**Danio rerio scfd2 – Sec1 family domain containing 2 [Q5BLD9]**

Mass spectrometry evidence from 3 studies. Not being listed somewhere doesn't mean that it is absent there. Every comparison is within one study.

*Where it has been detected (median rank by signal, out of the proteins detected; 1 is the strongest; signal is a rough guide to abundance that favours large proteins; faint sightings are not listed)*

liver — #2300 of 5200 (1 study)
PAC2 cells — #3300 of 6400 (1 study)
sperm — #2900 of 4700 (1 study)